VIT_03s0088g01290, inorganic diphosphatase in Vitis vinifera [F6HBJ7]

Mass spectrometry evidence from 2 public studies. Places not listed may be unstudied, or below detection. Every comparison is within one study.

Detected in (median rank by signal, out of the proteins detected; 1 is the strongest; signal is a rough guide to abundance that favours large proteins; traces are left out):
* leaf: rank 190 of 2900 (1 study)
* leaf (Vitis vinifera with Grapevine red blotch virus): rank 230 of 3000 (1 study)
* young leaf: rank 340 of 2400 (1 study)
* young leaf (Vitis vinifera with Grapevine red blotch virus): rank 350 of 2400 (1 study)
* leaf petiole: rank 630 of 3900 (1 study)
* leaf petiole (Vitis vinifera with Grapevine red blotch virus): rank 680 of 4000 (1 study)
* berry skin (Vitis vinifera with Vitis labrusca): rank 550 of 820 (1 study)